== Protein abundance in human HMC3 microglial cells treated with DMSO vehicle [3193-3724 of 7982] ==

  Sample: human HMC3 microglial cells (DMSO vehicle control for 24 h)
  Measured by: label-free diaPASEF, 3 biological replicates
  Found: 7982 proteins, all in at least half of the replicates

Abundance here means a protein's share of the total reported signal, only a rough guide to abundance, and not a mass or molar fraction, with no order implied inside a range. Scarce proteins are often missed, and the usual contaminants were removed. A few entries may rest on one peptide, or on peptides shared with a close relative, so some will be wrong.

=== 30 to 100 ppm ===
AAK1; AASDHPPT; ACADS; ACAT2; ACBD5; ACO1; ACSF2; ADD3; ADGRB3; ADK; ADPRS; AFG2A; AGGF1; AGPAT5; AHCYL1/AHCYL2.
AHDC1; AKAP12; AKAP8L; AMOTL2; ANKHD1; APIP; ARF6; ARFGAP2; ARHGAP1; ARHGAP17; ARHGEF1; ARHGEF40; ARID2; ARID4B; ARID5B.
ARL15; ARMCX3; ASNS; ASPSCR1; ATAD5; ATP6V1E1; ATP6V1F; ATP8B1; ATPAF2; ATRN; B4GALT1; B4GAT1; BBX; BCAT1; BCAT2.
BEND3; BICC1; BICD2; BLM; BLVRB; BOD1L1; BORCS5; BPHL; BRCA1; BRD10; BRD7; BRD8; BRD9; BROX; BTN2A1/BTN2A2.
C10orf67; C8orf33; C8orf82; C9orf78; CAPN1; CAPN2; CASP6; CBX8; CCDC43; CCDC9B; CCNB1; CDC42EP4; CDCP1; CDK5; CDK6.
CDYL; CEBPB; CELF2/CELF1; CENPB; CENPC; CENPS; CENPT; CEP290; CHLSN; CHMP2A; CHORDC1; CHSY1; CIAO2A; CMAS; CMTM6.
CNNM3; CNOT11; COL4A1/COL4A5; COL4A2; COL8A1; COX15; COX16; COX7C; CPPED1; CPT1A; CREG1; CSNK1G2/CSNK1G1/CSNK1G3; CST3; CSTF2T; CTSF.
CTSL; CTTNBP2NL; CUL4B; CYBC1; CYFIP1/CYFIP2; CYRIA/CYRIB; DCAF7; DDX20; DERA; DHX36; DIS3; DKK3; DLGAP4; DNAJC17; DNAJC2.
DNAJC30; DNASE2; DNM1/DNM3; DNPEP; DNTTIP1; DOCK7; DPP3; DPYSL4; DYNC1LI1; DYNC1LI2; DYNLT1; ECT2; EED; EFHD1; EHMT2.
ELOVL1; EML4; EMP3; EMSY; ENDOG; EP400P1/EP400; EPB41; EPC2; ERAL1; ERBB2; ERC2/ERC1; ERI1; ESD; EVA1B; EXOC7.
EZH2; FADS2; FADS3; FAM114A2; FAM234A; FAM83H; FBLIM1; FBXO28; FNBP4; FOXC1/FOXC2; FRG1; FRYL; FTO; FUNDC2; FXN.
FZD6; GABRA5; GALNT7; GAMT; GAPVD1; GATD1; GCAT; GCDH; GEMIN5; GLCE; GLMP; GLTP; GMFB; GNL1; GOLGA3.
GOLGA4; GORASP1; GPAT4; GPC1; GPR107; GPRASP2; GRAMD1A; GRPEL2; GSK3B; GTF2E1; GTF3C4; GXYLT1; HACL1; HARS2; HAUS3.
HCFC2; HDGFL3; HEG1; HGH1; HINT1; HS2ST1; HSPBP1; HYCC1; IBA57; ICE1; IDH3G; IFITM1/IFITM3/IFITM2; IFITM3; IGBP1; IL9R.
ILKAP; ING4; INIP; INO80E; INTS13; ISCA2; ISOC2; IST1; ITGB3; ITGB4; ITM2C; ITPRID2; JMJD6; KANK2; KANSL1.
KIF14; KIF3B; KIFBP; KMT2D; L2HGDH; LACTB; LACTB2; LARP1B/LARP1; LARP4B; LARP7; LENG1; LGMN; LTA4H; LYRM4; LZIC.
MACO1; MACROH2A2; MAD2L2; MAGED1; MALSU1; MAN1A2; MAP3K4; MARK3/MARK2; MAT2B; MBD2; MBOAT2; MCAT; MEA1; MECR; MED12.
MED18; MED24; MED6; MED7; MED8; MICB; MICOS13; MICU1; MICU2; MIDEAS; MIEF1; MIER1; MMP14; MMTAG2; MOB4.
MOSPD2; MPI; MPST; MRPL2; MRPL27; MRPL32; MRPS15; MRPS16; MRPS18C; MRPS24; MSL1; MTFR1; MUL1; NAA50; NAE1.
NAGK; NBR1; NCAPD2; NDEL1/NDE1; NDUFA1; NDUFB3; NEMP1; NFIC; NIPSNAP2; NIPSNAP3A; NKAPD1; NOL4L; NOMO2; NSD2; NSMCE1.
NSMCE3; NT5C; NT5C3A; NTPCR; NUBPL; NUDT5; NUP37; NUP42; OBSL1; OPA3; OSTM1; OTUD6B; OVCA2; OXTR; PALS2.
PAM; PAPOLA; PARP2; PARVA; PATL1; PAXBP1; PCLAF; PDCD1LG2; PDPR; PDS5B; PEAK1; PEX13; PEX26; PGK2; PGM1.
PGS1; PHC2; PIGBOS1; PIGO; PIP4K2C; PISD; PITPNB; PLAA; PLAT; PLCB3; PLGRKT; PLXNA1; PMM2; POC1A; PODXL.
POLR1A; POLR2K; POLR2L; POLRMT; POP1; PPAN; PPIL3; PPP1R8; PPWD1; PRIM2; PRORP; PRR11; PRRC2B/ABCF1; PSAT1; PTCD1.
PTPN11; PTPN2; PTRHD1; PUM2; PURB; QSOX1; RAB11B; RAB31/RAB22A; RAB3GAP1; RAB4A; RAB9A/RAB9B; RAD18; RBM22; RBM26; RBM7.
RBMX2; RELA; REXO2; RFX1; RHEB; RIDA; RIOX2; RMI2; RNF114; RNF40/RNF20; RNF7; RNPEP; ROCK2; RUFY1; RUNX1.
SCFD2; SCML2; SCO2; SCPEP1; SDC4; SEC23B; SELENOM; SELENOS; SH3GLB2; SHOC2; SHPK; SLBP; SLC12A6/SLC12A4; SLC25A19; SLC29A1.
SLC30A7; SLC30A9; SLC31A1; SLC35E2B; SLC37A4; SLC39A14; SLC44A2; SLC4A10; SMC6; SMG7; SMPD1; SNIP1; SNX1; SNX11; SNX12.
SORD; SOS1; SPAG1; SPAG9; SPATS2L; SPC24; SPDL1; SPINT1; SPPL2A; SPRYD7; SRBD1; SRGN; SSU72; STAM2/STAM; STAMBP.
STC2; STK3; STRN; STRN3; STRN4; STX10; STXBP2; SUGP1; SUMF2; SURF1; SWAP70; TAOK1; TARS2; TATDN1; TBC1D15.
TBC1D20; TBRG4; TCAF1; TCF20; TCF25; TFAP2A/TFAP2C; TFB1M; THOC5; TIMMDC1; TIMP1; TIPRL; TM9SF1; TMA16; TMED5; TMEM126B.
TMEM167A; TMEM209; TMEM223; TMEM41B; TMEM87A; TMUB2; TNFRSF10B; TNPO3; TOE1; TOR1B; TP53BP2; TRIM24; TRIM25; TRIM33; TRIM56.
TRIOBP; TRIP10; TRIP6; TRIR; TSN; TSPAN13; TSPAN14; TTF2; TWSG1; UBA3; UBE2A; UBFD1; UBP1; UBQLN1; UBR4.
UBR5; UBTD2/UBTD1; UCHL5; UCK2; UQCC3; URB2; UROD; USE1; USF2; USP11; USP14; USP16; USP19; USP33; VKORC1L1.
VPS26B; VPS28; VPS4A; VRK3; VTA1; WAPL; WASH6P; WASHC2A/WASHC2C; WASHC3; WBP2; WDFY1; WDR26; WDR76; YEATS2; YY1.
ZBTB7A; ZC3H13; ZC3HC1; ZNF106; ZNF622; ZNF687; ZNF830.